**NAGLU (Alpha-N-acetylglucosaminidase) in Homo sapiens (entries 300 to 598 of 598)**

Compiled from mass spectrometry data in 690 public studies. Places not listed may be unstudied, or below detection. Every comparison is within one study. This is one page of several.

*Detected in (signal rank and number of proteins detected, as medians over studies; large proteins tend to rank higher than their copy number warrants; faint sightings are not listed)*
A375 cells: #3600 of 6100 (5 studies, 2700 to 6000)
Ewing sarcoma xenograft tumors (Homo sapiens with Mus musculus): #3500 of 5600 (1 study)
Flp-In T-REx 293 cells: #4300 of 8300 (1 study)
HMC3 cells: #4200 of 8100 (2 studies, 3500 to 4900)
Huh7 cells: #4100 of 7500 (8 studies, middle half 3500 to 4500)
KM12SM cells: #3900 of 6700 (1 study)
keratinocytes: #3300 of 4900 (1 study)
OVSAHO cells: #3400 of 5000 (1 study)
cancer cell lines: #3900 of 6600 (1 study)
medulloblastoma: #4200 of 7700 (2 studies, 3800 to 4500)
HCCLM3 cells: #3600 of 5800 (1 study)
BT-20 cells: #4300 of 8100 (1 study)
MAST109 cells: #4500 of 8700 (1 study)
embryoid bodies: #4100 of 7200 (1 study)
cervical squamous cell carcinoma cells: #3800 of 6300 (1 study)
pelvis: #3600 of 5400 (1 study)
trophectoderm-like cells: #4500 of 8600 (1 study)
A549 cells: #4200 of 7500 (12 studies, middle half 3700 to 4500)
peripheral blood leukemia cells: #3600 of 5600 (2 studies, 3600 to 3700)
LS1034 cells: #4300 of 7900 (1 study)
KCNR cells: #4600 of 8700 (1 study)
gastric cancer cell lines: #4200 of 7500 (1 study)
colorectal adenoma: #3900 of 6300 (2 studies, 3400 to 4300)
SUM159PT cells: #3800 of 6000 (4 studies, 2400 to 4600)
OV231 cells: #4100 of 7200 (1 study)
MIA PaCa-2 cells: #4100 of 7000 (3 studies, 4000 to 4700)
AML cells: #3900 of 6300 (2 studies, 3800 to 4000)
H4 cells: #3500 of 5100 (1 study)
OVCAR-3 cells: #4600 of 8700 (2 studies, 3800 to 5300)
A431 cells: #4400 of 8000 (2 studies)
THP-1 cells: #3700 of 5600 (2 studies, 3100 to 4300)
neural stem cells: #4500 of 8400 (2 studies, 3900 to 5100)
DLD-1 cells: #4700 of 8900 (3 studies, 4200 to 5400)
Mast97 cells: #4600 of 8700 (1 study)
low-grade serous ovarian carcinoma cell lines: #3700 of 5500 (1 study)
cholangiocytes: #4300 of 7500 (1 study)
SNU-423 cells: #4100 of 6600 (1 study)
HEK293 cells: #4300 of 7400 (16 studies, middle half 3600 to 4500)
HCT116 cells: #4400 of 7800 (9 studies, middle half 4000 to 5400)
medulloblastoma tumor: #4600 of 8300 (1 study)
peripheral blood mononuclear cells: #3900 of 5900 (2 studies, 3300 to 4500)
KM12C cells: #4200 of 6800 (1 study)
iPSC-derived midbrain progenitor cells: #4100 of 6700 (1 study)
pancreatic stroma: #3700 of 5300 (1 study)
H460 cells: #4100 of 6500 (1 study)
LX-2 cells: #4400 of 7300 (2 studies, 4300 to 4400)
colorectal tumor: #4600 of 8000 (2 studies, 4000 to 5200)
H441 cells: #4500 of 7700 (2 studies, 3800 to 5200)
OE33 cells: #3800 of 5500 (1 study)
1321N1 cells: #5300 of 11000 (1 study)
Panc 10.05 cells: #3800 of 5500 (1 study)
iPSC-derived myoblasts: #3900 of 5700 (1 study)
telencephalic organoids: #4000 of 5900 (1 study)
germinal vesicle oocytes: #4000 of 6000 (1 study)
SK-N-BE(2) cells: #4500 of 7600 (1 study)
exocrine pancreas parenchyma: #4000 of 5900 (1 study)
mobilized peripheral blood CD34+ cells: #4800 of 8300 (1 study)
MDA-MB-468 cells: #4800 of 8200 (2 studies, 3100 to 6500)
GAMG cells: #4400 of 7000 (2 studies, 3800 to 5000)
SW1990 cells: #4500 of 7000 (1 study)
leukemic stem/progenitor cells: #4700 of 7800 (1 study)
PC-3 cells: #4800 of 7900 (2 studies, 3700 to 5900)
HAP1 cells: #5100 of 9000 (2 studies, 4600 to 5700)
SH-SY5Y cells: #5000 of 8400 (9 studies, middle half 3900 to 6400)
lymphoma cell lines: #5300 of 9100 (1 study)
skin tumor: #4400 of 6500 (1 study)
iPSC-derived cardiac cells: #4600 of 6800 (1 study)
LP-1 cells: #5000 of 8100 (1 study)
MFM223 and MDA-MB-231 cells: #4700 of 6900 (1 study)
SW620 cells: #5000 of 7900 (1 study)
SW480 cells: #5000 of 7900 (5 studies, 3600 to 5500)
osteoblasts: #4800 of 7100 (1 study)
MD55A3 cells: #5000 of 7700 (1 study)
U2OS cells: #5200 of 8000 (4 studies, 2600 to 6300)
MV4-11 cells: #5200 of 8100 (2 studies, 4700 to 5700)
HaCaT cells: #5500 of 9000 (2 studies)
PANC-1 cells: #5500 of 8400 (1 study)
Merkel cell carcinoma xenograft tumor (Homo sapiens with Mus musculus): #6400 of 11000 (1 study)

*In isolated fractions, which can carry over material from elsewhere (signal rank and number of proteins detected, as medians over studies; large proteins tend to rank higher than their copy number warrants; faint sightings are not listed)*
primary NK cells, extracellular vesicles: #79 of 1700 (1 study)
MIA PaCa-2 cells, culture medium: #84 of 1100 (1 study)
HepG2 cells, mitochondria: #140 of 1700 (1 study)
HEK293T cells, lysosomes: #180 of 2700 (1 study)
IMR-90 cells, lysosomes: #140 of 1300 (1 study)
PANC-1 cells, culture medium: #150 of 1200 (1 study)
iPSC-derived astrocytes, culture medium: #270 of 3100 (1 study)
urine, extracellular vesicles: #140 of 800 (7 studies, 88 to 260)
MDA-MB-231 cells, culture medium: #330 of 2700 (1 study)
blood serum, depleted of abundant proteins: #220 of 1100 (1 study)
blood plasma, depleted of abundant proteins: #340 of 2300 (2 studies, 310 to 360)
DiFi cells, supermeres: #250 of 1100 (2 studies, 140 to 350)
mesenchymal stromal cells, extracellular vesicles: #370 of 2200 (1 study)
metastatic melanoma tissue, extracellular vesicles: #640 of 6000 (1 study)
HEK293 cells, culture medium: #300 of 1300 (1 study)
THP-1 cells, culture medium: #380 of 2000 (1 study)
SUIT-2 cells, culture medium: #400 of 1900 (1 study)
SH-SY5Y cells, mitochondria: #500 of 3000 (1 study)
pancreatic stellate cells, culture medium: #320 of 1100 (1 study)
LS1034 cells, culture medium: #720 of 5700 (1 study)
pancreatic cancer cell lines, culture medium: #520 of 2900 (2 studies, 220 to 830)
A549 cells, late endosomes (Homo sapiens with Influenza A virus): #820 of 7200 (1 study)
myotubes, culture medium: #510 of 2500 (1 study)
bronchoalveolar lavage fluid, depleted of abundant proteins: #460 of 1700 (1 study)
MCF-7 cells, extracellular vesicles: #500 of 2000 (1 study)
adipose-derived mesenchymal stromal cells, culture medium: #700 of 3700 (2 studies, 250 to 1100)
engineered vascular tissue, soluble extract: #1000 of 8100 (1 study)
adipocytes, culture medium: #460 of 1600 (1 study)
nasal epithelial cells, mucus: #770 of 4000 (1 study)
U2OS cells, mitochondria: #570 of 2100 (1 study)
LNCaP cells, extracellular vesicles: #810 of 3800 (1 study)
MDA-MB-468 cells, culture medium: #650 of 2400 (1 study)
bronchial epithelial cells, mucus: #840 of 4000 (1 study)
K562 cells, lysosomes: #820 of 3700 (1 study)
colorectal cancer cell lines, culture medium: #920 of 4100 (1 study)
SW480 cells, culture medium: #1000 of 5100 (1 study)
cancer-associated fibroblasts, culture medium: #980 of 4100 (1 study)
PC-3 cells, extracellular vesicles: #920 of 3600 (1 study)
ASC52telo cells, extracellular vesicles: #1000 of 3700 (1 study)
HCT116 cells, membranes: #1100 of 3800 (1 study)
retinal pigment epithelium, mitochondria-enriched fraction: #1200 of 4100 (1 study)
lung cancer cell lines, culture medium: #1200 of 4100 (1 study)

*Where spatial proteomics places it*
lysosome: U2OS cells, Flp-In 293 cells, MRC-5 cells, fibroblasts, HFFF2 cells, liver, SGBS adipocytes, SGBS preadipocytes, iNeurons, CFBE41o- cells, A549 cells

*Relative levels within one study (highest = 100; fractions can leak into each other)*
biliary tract cancer cell lines 100, soft tissue cancer cell lines 34, central nervous system cancer cell lines 31, skin cancer cell lines 31, down to haematopoietic and lymphoid cancer cell lines 14
MCF7 cells 100, HCC70 cells 67, LCC2 cells 61, HCC1569 cells 59, down to BT-549 cells 35
T47D cells 100, MCF7 cells 57, HCC1419 cells 57, BT-20 cells 39, down to SUM149PT cells 25
SUM185PE cells 100, HCC1599 cells 93, MDA-MB-453 cells 78, HCC1937 cells 69, down to BT-549 cells 44
foreskin fibroblasts 100, embryoid bodies 59, induced pluripotent stem cells 36
SH-4 cells 100, G-361 cells 90, SK-MEL-3 cells 67, RPMI-7951 cells 48, down to SK-MEL-1 cells 31
TALL-104 cells 100, Kasumi-10 cells 35, CCRF-SB cells 33, COG-LL-356h cells 32, down to KARPAS-45 cells 6
TT cells 100, KYSE-270 cells 27, SU.86.86 cells 26, COR-L24 cells 4
PLC/PRF/5 cells 100, HepG2 cells 88, Hep3B cells 81, HuH-6 cells 66, down to HLE cells 12
MCF7 cells 100, A431 cells 59, SK-MEL-2 cells 54, NCI-H2030 cells 46, down to Jurkat cells 5
LNCaP cells 100, HepG2 cells 40, MCF7 cells 35, GAMG cells 14, down to K562 cells 2
PLC/PRF/5 cells 100, HepG2 cells 88, Hep3B cells 82, Huh-6 cells 67, down to PH5CM-LTb1 cells 6
NCI-H1975 cells culture medium 100, NCI-H1437 cells culture medium 64, NCI-H23 cells culture medium 9
fractions of blood plasma: depleted of abundant proteins 100
SK-OV-3 cells 100, ES-2 cells 88, KURAMOCHI cells 86, CaOV3 cells 64, down to OVSAHO cells 27
fractions of HEK293T cells: SEC61b-positive ER membrane vesicles 100, microsomes 27, whole 17
fractions of MDA-MB-231 cells: large extracellular vesicles 100, motile vesicles 97, blebbisomes 46, small extracellular vesicles 40

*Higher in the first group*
human 1BR3-hTERT immortalized fibroblasts; 6 Gy irradiation (48 h) vs untreated, in PBRM1 knockout cells: 2.2× (n=2)
human 22Rv1 prostate cancer cells vs human RWPE-1 benign prostate epithelial cells; 22Rv1 prostate cancer cells vs benign RWPE-1 cells, both in MEM: 1.6× (n=3)
human A549 lung adenocarcinoma cells; dexamethasone (1 µM, 48 h) vs untreated: 2.7× (n=4)
human ASC/TERT1 adipose-derived mesenchymal stem cells carrying an empty vector; osteogenic induction for 14 days vs growth medium (day 0), mock control cells: 2.7× (n=3)
human ASC/TERT1 adipose-derived mesenchymal stem cells carrying a control shRNA vector; osteogenic induction for 14 days vs growth medium (day 0), control shRNA cells: 2.2× (n=3)
serum from human adults depleted of abundant proteins; 4 months after COVID-19 vs acute phase: 2.2× (n=16)
brain tissue from human donors; c9+FTLD-TDP vs healthy control: 1.9× (n=10)
engineered cardiac microtissues from human embryonic stem cell-derived cardiomyocytes and fibroblasts; hESC-macrophage engraftment vs no macrophages, day 3: 1.5× (n=7)
engineered cardiac microtissues from human embryonic stem cell-derived cardiomyocytes and fibroblasts; hESC-macrophage engraftment vs no macrophages, day 14: 1.8× (n=9)
human cerebral organoids derived from stem cells; day 70 vs day 0 of differentiation: 1.3× (n=4)
human cerebral organoids derived from stem cells; day 120 vs day 0 of differentiation: 1.6× (n=4)
10-week cortical organoids differentiated from human induced pluripotent stem cells vs human induced pluripotent stem cells (UCLiOO017-A-1 line); cortical organoids (IDMA medium) vs undifferentiated iPSCs: 1.8× (n=3)
10-week cortical organoids differentiated from human induced pluripotent stem cells vs human induced pluripotent stem cells (UCLiOO017-A-1 line); cortical organoids (BrainPhys medium) vs undifferentiated iPSCs: 4× (n=3)
cultured human cells (FamB set); Torin plus ATR inhibitor vs Torin alone: 1.4× (n=4)
secreted proteins in conditioned medium of cultured human cells; STM METTL3 inhibitor vs DMSO: 1.4× (n=4)
human neocortex-derived neuroepithelial stem cell cultures; 30 days of differentiation vs undifferentiated stem cells: 12× (n=3)
human neocortex-derived neuroepithelial stem cell cultures; 60 days of differentiation vs undifferentiated stem cells: 28× (n=3)
human neocortex-derived neuroepithelial stem cell cultures; 90 days of differentiation vs undifferentiated stem cells: 28× (n=3)
human neocortex-derived neuroepithelial stem cell cultures; 120 days of differentiation vs undifferentiated stem cells: 14× (n=2)
embryoid bodies differentiated from human hi12 iPSCs vs human hi12 induced pluripotent stem cells; embryoid bodies vs iPSCs: 1.5× (n=3)
embryoid bodies differentiated from human HS980 embryonic stem cells vs human HS980 embryonic stem cells; embryoid body differentiation vs undifferentiated stem cells: 1.6× (n=3)
conditioned medium of patient-derived human glioblastoma cell lines MGG4, MGG6 and MGG8; differentiated glioma cells vs glioma stem-like cells: 5.7× (n=3)
human HCC827 lung adenocarcinoma cells; gefitinib-resistant HCC827/GR vs parental HCC827: 2.3× (n=3)
mitochondria isolated from human HEK293 cells; GTPBP8 knockout vs wild type: 1.5× (n=3)
human HEK293 cells; alternative oxidase expression vs none, in COX6B1 knockout cells: 2.1× (n=3, technical repeats)
human HEK293 cells; SDHA knockout vs control: 1.8× (n=3)
human HEK293T cells; cysteine-free medium vs complete medium (24 h): 2.1× (n=4)
human HT-1080 fibrosarcoma cells; miR-940 overexpression vs control pre-miR transfection: 1.9× (n=4)
human HT-1080 cells; PSTK knockout vs wild type: 2.7× (n=5)
human HT29 colorectal cancer cells; PHD2 and GSTP1 double knockout vs control: 1.6× (n=3)
human hTERT RPE-1 retinal pigment epithelial cells; ionizing radiation-induced senescence vs proliferating cells: 2.6× (n=4)
induced hepatocytes differentiated from human iPSCs in culture vs human induced pluripotent stem cells; induced hepatocytes vs iPSCs, both control: 3.4× (n=5)
H9 human embryonic stem cells differentiating into induced neurons by NGN2 induction; day 2 vs day 0 of neuronal differentiation: 2.3× (n=2)
H9 human embryonic stem cells differentiating into induced neurons by NGN2 induction; day 4 vs day 0 of neuronal differentiation: 3.2× (n=2)
H9 human embryonic stem cells differentiating into induced neurons by NGN2 induction; day 6 vs day 0 of neuronal differentiation: 3.1× (n=2)
H9 human embryonic stem cells differentiating into induced neurons by NGN2 induction; day 8 vs day 0 of neuronal differentiation: 2.8× (n=2); this study has 2 more such comparisons
human iPSC-derived cells carrying doxycycline-inducible NGN2, cultured feeder-free; day 7 of neuronal induction vs undifferentiated iPSCs: 2.3× (n=3)
human iPSC-derived cells carrying doxycycline-inducible NGN2, cultured feeder-free; day 14 of neuronal induction vs undifferentiated iPSCs: 2.4× (n=3)
human iPSC-derived cardiomyocytes; day 60 vs day 5 of maturation, cTnC D65A mutant: 5.5× (n=3)
human iPSC-derived cardiomyocytes; TGFb (5 ng/mL) vs saline control: 2.7× (n=4)
human induced pluripotent stem cells differentiated into keratinocytes in culture; day 17 of differentiation vs day 0: 1.7× (n=5)
human KOLF2.1J iPSCs differentiated into neurons in culture; day 3 of neuronal differentiation vs undifferentiated iPSCs: 3.3× (n=5)
human KOLF2.1J iPSCs differentiated into neurons in culture; day 7 of neuronal differentiation vs undifferentiated iPSCs: 3.5× (n=5)
human KOLF2.1J iPSCs differentiated into neurons in culture; day 10 of neuronal differentiation vs undifferentiated iPSCs: 3.8× (n=5)
human KOLF2.1J iPSCs differentiated into neurons in culture; day 14 of neuronal differentiation vs undifferentiated iPSCs: 3.4× (n=5); this study has 2 more such comparisons
human Ff-I01 iPSCs differentiated into hepatocyte-like cells in 2D culture; day 11 of differentiation vs day 0 iPSCs: 1.8× (n=3)
human Ff-I01 iPSCs differentiated into hepatocyte-like cells in 2D culture; day 13 of differentiation vs day 0 iPSCs: 3.2× (n=3)
human Ff-I01 iPSCs differentiated into hepatocyte-like cells in 2D culture; day 17 of differentiation vs day 0 iPSCs: 9× (n=2)
human Ff-I01 iPSCs differentiated into hepatocyte-like cells in 2D culture; day 21 of differentiation vs day 0 iPSCs: 7.9× (n=3)
lysosomes isolated by Lyso-IP from human K562 CRISPRi cells (total lysosomal extract); MYLIP knockdown vs non-targeting control: 1.5× (n=3)
immortalized human KM155C25 skeletal muscle satellite cells; differentiation day 1 (24 h) vs proliferating myoblasts (day -1): 1.4× (n=3)
immortalized human KM155C25 skeletal muscle satellite cells; differentiation day 2 (48 h) vs proliferating myoblasts (day -1): 1.5× (n=3)
immortalized human KM155C25 skeletal muscle satellite cells; differentiation day 3 (72 h) vs proliferating myoblasts (day -1): 1.6× (n=3)
immortalized human KM155C25 skeletal muscle satellite cells; differentiation day 4 (96 h) vs proliferating myoblasts (day -1): 1.7× (n=3)
human LNCaP prostate cancer cells grown as 3D organoids in matrix; apalutamide-resistant vs parental: quantified only in Apalutamide-resistant 3D (n=4)
human LNCaP prostate cancer cells vs human RWPE-1 benign prostate epithelial cells; LNCaP prostate cancer cells vs benign RWPE-1 cells, both in MEM: 5.3× (n=3)
human LNCaP cells grown in charcoal-stripped serum medium; 10 nM R1881 vs ethanol vehicle: 1.5× (n=3)
human LUHMES cells differentiated towards neurons in culture; day 15 of differentiation vs day 0, wild type: 1.9× (n=3)
lung tissue of non-small cell lung cancer patients; lung tumor vs normal tumor-adjacent tissue: 1.5× (n=25)
human macrophages cultured on type I collagen; M2a vs M1 polarization, both in 2D culture: 2.8× (n=2)
human MCF-7 breast cancer cells FACS-sorted from 3D spheroids; co-culture with neural progenitor cells vs spheroids alone: 2.2× (n=4)
human MCF7 breast cancer cells; STARD7 shRNA knockdown vs control shRNA: 1.7× (n=3)
human MDA-MB-231 breast cancer cells; palbociclib (7 days) vs DMSO, in serum-containing medium: 1.5× (n=2)
human MDA-MB-231 breast cancer cells; palbociclib (7 days) vs DMSO, serum-free medium for the last 24 h: 1.6× (n=3)
WHO grade I meningioma tumour tissue from patients; formalin-fixed paraffin-embedded vs fresh frozen preservation: 2.4× (n=8)
primary human myotubes differentiated in culture from skeletal muscle myoblasts in serum-free medium; day 10 vs day 1 of differentiation, without IGF1: 1.8× (n=4)
primary human myotubes differentiated in culture from skeletal muscle myoblasts in serum-free medium; day 10 vs day 1 of differentiation, with IGF1: 3× (n=4)
human NB1 neuroblastoma cells; ALKAL2 with lorlatinib vs ALKAL2 alone, 24 h: 1.5× (n=2)
hSYN1::dTomato-positive cells FACS-sorted from telencephalic organoids grown from human H9 dual reporter stem cells; day 120 vs day 40 in hSYN1::dTomato+ neurons: 1.4× (n=3)
human OCI-Ly18 diffuse large B cell lymphoma cells; DOT1L inhibitor plus EZH2 inhibitor vs DMSO: 1.5× (n=4)
human PANC-1 pancreatic cancer cells; RMC-7977 (168 h) vs DMSO: 1.9× (n=3)
formalin-fixed paraffin-embedded pancreas tissue from people; acinar cell carcinoma vs normal: 9.1× (n=9)
formalin-fixed paraffin-embedded pancreas tissue from people; pancreatoblastoma vs normal: 18× (n=9)
formalin-fixed paraffin-embedded pancreas tissue from people; pancreatic ductal adenocarcinoma vs normal: 3.2× (n=9)
human PaTu-8988T pancreatic cancer cells; 5 uM brequinar (24 h) vs DMSO: 1.5× (n=3)
human RD embryonal rhabdomyosarcoma cells; STAU1 knockdown vs control: 2× (n=3)
human ReNcell neural stem cells differentiated into neurons; day 3 vs day 0 of neuronal induction, 2D culture: 1.8× (n=2)
human ReNcell neural stem cells differentiated into neurons; day 8 vs day 0 of neuronal induction, 2D culture: 2.8× (n=2)
human ReNcell neural stem cells differentiated into neurons; day 18 vs day 0 of neuronal induction, 2D culture: 4.2× (n=2)
human ReNcell neural stem cells differentiated into neurons; day 3 vs day 0 of neuronal induction, 3D culture: 2.2× (n=2); this study has 2 more such comparisons
human SH-SY5Y neuroblastoma cells; FT671 vs DMSO, undifferentiated: 2.5× (n=3)
human SH-SY5Y neuroblastoma cells; retinoic acid in 10% FBS for 6 days vs undifferentiated: 2.2× (n=3)
human SH-SY5Y neuroblastoma cells; retinoic acid then retinoic acid plus TPA in 10% FBS for 6 days vs undifferentiated: 2.8× (n=3)
human SH-SY5Y neuroblastoma cells; retinoic acid then retinoic acid plus TPA in 3% FBS for 6 days vs undifferentiated: 2.3× (n=3)
skin tape strips from adults with moderate-to-severe atopic dermatitis, abrocitinib arm; abrocitinib 4 weeks vs before treatment, lesional skin: 3.7× (n=11)
PMA-differentiated human THP-1 macrophages vs human THP-1 cells; PMA-differentiated M0 macrophages vs undifferentiated THP-1 monocytes: 2.6× (n=3)
human naive pluripotent stem cells differentiated in 2D culture toward trophectoderm; 2% DMSO vs N2B27 medium without DMSO: 1.6×
tissue-engineered human veins; reconditioning with whole blood vs decellularized: 2.3× (n=15)
human WI-38 fibroblast cells; aging vs control: 2.3×

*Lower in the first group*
human A375 melanoma cells; CR-1-31-B (10 nM, 36 h) vs DMSO: 2.3× (n=4)
human acute myeloid leukaemia cells; TGS1 knockdown vs control shRNA: 1.6× (n=3)
primary human brain astrocytes cultured from healthy cortical tissue; SARS-CoV-2 infection vs mock: 1.4× (n=3)
primary human brain astrocytes cultured from healthy cortical tissue; HIV-1 and SARS-CoV-2 co-infection vs mock: 1.5× (n=3)
blood plasma fractions of elderly patients after depletion of abundant proteins; activated platelet-rich plasma vs platelet-poor plasma: 1.6× (n=32)
immunodepleted blood plasma of adult volunteers in a typhoid challenge study; wild-type toxigenic S. Typhi infection at diagnosis vs baseline before infection: 1.7× (n=10)
high-abundance-protein-depleted serum from adult humans; COVID-19 patients vs healthy controls: 1.6× (n=7)
primary human coronary artery endothelial cells cultured for 7 days; 1% O2 vs 20% O2 for 7 days: 1.6× (n=5)
human CRL-1620 brain cancer cells; Plasmax vs DMEM culture medium: 1.5× (n=3)
patient-derived GNS166 glioma stem cells cultured as adherent neural stem cell cultures; 5 µM FRB44 vs untreated: 1.5× (n=4)
human HCT116 colorectal cancer cells; BRG1 knockout after 8 months vs early time point: 1.4× (n=2)
human HCT116 cells; indisulam (24 h) vs DMSO: 3.4× (n=6)
human HEK293T cells; MLN4924 (2 µM, 24 h) vs DMSO: 1.5× (n=3)
human HEK293T cells; chronic heat stress 39 °C for 4 days vs 37 °C, Hsp90α knockout: 2× (n=3)
human HEK293T cells; chronic heat stress 39 °C for 4 days vs 37 °C, Hsp90β knockout: 1.5× (n=3)
lysosomes purified from human HEK293T cells; LYSET knockout vs wild type: 8.2× (n=3)
hepatic progenitor cells (day 9 of differentiation) derived from human embryonic stem cells; HNF4A SUMO consensus motif mutant (K365R, D367A) vs wild type, at day 9: 4.3× (n=4)
immature hepatocytes (day 16 of differentiation) derived from human embryonic stem cells; HNF4A DNA-binding domain deletion vs wild type, at day 16: 3.1× (n=4)
human Huh7.5 hepatoma cells transduced with lentivirus; dengue virus 2 infection vs mock, in empty-vector control cells: 2× (n=5)
human induced pluripotent stem cells 201B7 vs human dermal fibroblasts HDF1388 in culture; iPSC 201B7 vs parental dermal fibroblasts: 4.8× (n=3)
laser-microdissected inner epidermis (excluding stratum corneum) of human skin biopsies; lesional psoriasis skin vs healthy control skin: 1.5× (n=8)
human JMSU1 bladder cancer cells; erdafitinib-resistant vs parental: 1.8× (n=3)
human K029A melanoma cells; chronic BRAF-inhibitor resistant vs parental, both DMSO-treated: 2× (n=3)
lysosomes isolated by Lyso-IP from human K562 CRISPRi cells (total lysosomal extract); ATP6V1E1 knockdown vs non-targeting control: 4.1× (n=3)
human KGN granulosa tumor cells; PUM2 siRNA vs non-targeting siRNA: 1.5× (n=3)
IL-2 expanded human MAIT cells isolated from blood and cultured; stimulation (anti-CD3/CD28, IL-12, IL-18, 18 h) vs IL-2 only: 1.6× (n=4)
human MCF-7 breast cancer cells; FGF2 (24 h) vs control: 1.5× (n=3)
in vitro polarized macrophages derived from blood monocytes of healthy donors; M1 polarization (LPS + IFN-gamma) vs M2 polarization (IL-4 + IL-13): 2.3× (n=3)
neurons differentiated from human pluripotent stem cells; fragile X syndrome vs control: 1.7× (n=4)
human induced pluripotent stem cell-derived retinal pigment epithelium monolayers; 48 h after enzymatic dissociation vs undissociated monolayer: 1.8× (n=3)
human RPE1 cells arrested in G1 with palbociclib; enlarged cells vs contact-inhibited cells, both in palbociclib for 6 days: 1.4× (n=3)
human SKOV3-IP1 ovarian cancer cells; 500 nM decitabine vs untreated: 2.9× (n=3)
culture supernatant of human THP-1 cells; TNF plus cycloheximide (4 h) vs before treatment: 7.5× (n=4)
culture supernatant of human THP-1 cells; TNF plus cycloheximide (24 h) vs before treatment: quantified only in 0 h (n=4)
human U1 promonocytic cells latently infected with HIV-1; DON plus prostratin vs untreated: 1.3× (n=3)
human U-2 OS osteosarcoma cells; CPSF6 knockdown vs non-silencing control, both at 37 °C: 3.4× (n=4)
human U-2 OS osteosarcoma cells; CPSF6 knockdown vs non-silencing control, both at 32 °C: 2.2× (n=4)
human U-2 OS osteosarcoma cells; 39 °C vs 37 °C in non-silencing control cells: 1.8× (n=4)
human U937 promonocytic cells; prostratin vs untreated: 1.4× (n=3)
human U937 promonocytic cells; DON plus prostratin vs untreated: 1.4× (n=3)
human UM-Chor1 chordoma cells expressing Cas9; TBXT-inhibiting DARPin D4 vs control DARPin E3_5, both with IGFBP3 knockout: 1.5× (n=3)
urine of adult people; CKD stage 5 vs healthy controls: 20× (n=6)
urine of adult people; CKD stage 5 vs CKD stage 1: 23× (n=9)

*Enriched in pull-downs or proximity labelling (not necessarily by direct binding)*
anti-HA pull-downs from human A549 cells constitutively expressing HA-tagged proteins; HA-calnexin pull-down vs HA tag alone, mock-infected: 3900× (n=4)
neutravidin pull-downs of clicked probe-labeled proteins from human epithelial cancer cells; x-alk-TA probe with UV vs without UV: quantified only in x-alk-TA UV (n=4)
lysosome immunoprecipitates (LysoIP, HA-tagged) from patient-derived glioblastoma stem-like cells vs FLAG-tag control immunoprecipitates from patient-derived glioblastoma stem-like cells; HA lysosome IP vs FLAG control IP, both DMSO-treated: quantified only in HA DMSO (n=4)
lysosome immunoprecipitates (LysoIP, HA-tagged) from patient-derived glioblastoma stem-like cells vs FLAG-tag control immunoprecipitates from patient-derived glioblastoma stem-like cells; HA lysosome IP vs FLAG control IP, both mepazine-treated: quantified only in HA mepazine (n=4)
anti-FLAG pull-downs from human Flp-In T-REx HEK293 cells inducibly expressing V5-FLAG-tagged GCase or empty vector; wild-type GCase pull-down vs empty vector control: 8.8× (n=2)
anti-FLAG pull-downs from human Flp-In T-REx HEK293 cells inducibly expressing V5-FLAG-tagged GCase or empty vector; E326K GCase pull-down vs empty vector control: 7.9× (n=2)
anti-FLAG pull-downs from human Flp-In T-REx HEK293 cells inducibly expressing V5-FLAG-tagged GCase or empty vector; L444P GCase pull-down vs empty vector control: 9.3× (n=2)
anti-ALFA pull-downs from human HEK293T CNX knockout cells; ALFA-calnexin pull-down vs empty vector pull-down: quantified only in ALFA-CNX (n=3)
lysosome immunoprecipitations from human 293T cells expressing tagged TMEM192; TMEM192-3xHA vs TMEM192-2xFLAG IP, in parental cells: 180× (n=4)
probe-labelled protein enrichments from human HEK293T cells; N3pSof probe (200 µM) vs DMSO: 2.9× (n=4)
probe-labelled protein enrichments from human HEK293T cells; proN6pA probe (100 µM) vs DMSO: 3× (n=4)
primary high-grade serous ovarian cancer cells derived from patient ascites and cultured ex vivo; 3D spheres enriched for cancer stem cells vs adherent 2D culture: 5.4× (n=10)

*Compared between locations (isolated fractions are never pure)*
Homo sapiens; embryonal carcinoma cells vs foreskin fibroblasts: 3× lower (n=3)
Homo sapiens A549 cells; late vs early endosomes, infected without amphotericin B: 5.7× higher (n=3)
Homo sapiens blood plasma; extracellular vesicles vs neat plasma: 2.5× lower (n=2, technical repeats)
archival FFPE triple-negative breast cancer tissue, laser-microdissected cellular neighborhoods; immune-enriched vs tumor-enriched cellular neighborhood: 2.6× higher (n=4)
Homo sapiens; cultured fibroblasts vs cultured keratinocytes: 3.9× higher (n=5)
conditioned medium of human DiFi colorectal cancer cells; exomeres vs extracellular vesicle pellet, 2D culture: 12× higher (n=3)
conditioned medium of human DiFi colorectal cancer cells; supermeres vs extracellular vesicle pellet, 2D culture: 5.4× higher (n=3)
conditioned medium of human DiFi colorectal cancer cells; exomeres vs extracellular vesicle pellet, 3D culture: 3.4× higher (n=3)
conditioned medium of human DiFi colorectal cancer cells grown in a 3D hollow-fiber bioreactor; heavy EVs vs small EVs: quantified only in Heavy EVs (n=4)
Homo sapiens; fibroblasts vs iPSCs: 2.5× higher (n=3)
Homo sapiens; HepG2 cells vs PH5CH hepatocytes: 4.7× higher (n=3)
Homo sapiens iPSC-derived cortical neurons; neurites vs somata, wild-type ZNF804A: 2.2× lower (n=5)
Homo sapiens; KURAMOCHI vs OVSAHO cells: 3.2× higher (n=6)
Homo sapiens; KURAMOCHI vs NIHOVCAR3 cells: 1.7× higher (n=6)
extracellular vesicles from human MDA-MB-231 breast cancer cells; MoVes vs small EVs: 2.5× higher (n=3)
human neural stem cells; nucleus vs whole cell input: 2.1× lower (n=4)
human neural stem cells; nucleus vs cytosol: 2.1× lower (n=4)